LOC123182643, Ras-related protein Rab7, Triticum aestivum

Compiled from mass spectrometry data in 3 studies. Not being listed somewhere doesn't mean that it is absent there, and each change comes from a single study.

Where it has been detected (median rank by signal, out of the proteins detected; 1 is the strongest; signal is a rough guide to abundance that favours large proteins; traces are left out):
- root; no. 420 of 6100 (1 study)
- leaf; no. 800 of 4100 (1 study)
- sourdough (microbial community with Triticum aestivum); no. 920 of 2500 (1 study)

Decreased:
- drought (20% PEG-6000, 8 days) vs control [leaves of hydroponically grown wheat seedlings (cultivar Leningradskaya 6)]: 1.6-fold (n=3)